== Bordetella pertussis BP2454 Oxidoreductase ==

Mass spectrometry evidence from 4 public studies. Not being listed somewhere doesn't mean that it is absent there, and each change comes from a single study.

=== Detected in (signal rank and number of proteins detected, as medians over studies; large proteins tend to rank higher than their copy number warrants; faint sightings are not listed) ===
- cultured cells | no. 500 of 1500 (4 studies, 220 to 700)

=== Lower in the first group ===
- hfq deletion vs wild type, both in iron-replete medium — Bordetella pertussis Tohama I cultured in Steiner-Scholte medium — 3.3-fold (n=4)
- hfq deletion vs wild type, both in iron-depleted medium — Bordetella pertussis Tohama I cultured in Steiner-Scholte medium — 3.1-fold (n=4)